== IDP1 – Isocitrate dehydrogenase in Candida albicans ==

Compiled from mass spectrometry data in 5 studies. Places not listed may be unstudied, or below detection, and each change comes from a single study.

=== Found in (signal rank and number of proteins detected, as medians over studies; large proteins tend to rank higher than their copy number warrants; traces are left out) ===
- cultured cells: #320 of 3600 (3 studies, 250 to 620)
- bone marrow-derived macrophages (Mus musculus with Candida albicans): #1500 of 9300 (1 study)

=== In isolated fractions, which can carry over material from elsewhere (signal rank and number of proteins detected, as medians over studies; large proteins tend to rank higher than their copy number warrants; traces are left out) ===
- cultured cells, mitochondria: #91 of 2000 (1 study)